Title: Znf667 – Zinc finger protein 667, Mus musculus

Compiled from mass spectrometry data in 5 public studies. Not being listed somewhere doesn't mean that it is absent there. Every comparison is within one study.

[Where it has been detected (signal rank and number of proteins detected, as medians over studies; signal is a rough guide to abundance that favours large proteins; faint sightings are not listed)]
primary neurons [no. 1600 of 9200 (1 study)]
NIH-3T3 cells [no. 3500 of 5700 (1 study)]
cultured microglia [no. 4200 of 7000 (1 study)]
brain [no. 6500 of 9900 (1 study)]

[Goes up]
Acly shRNA knockdown vs control — mouse C3H10T1/2 cells — 2.6-fold (n=3)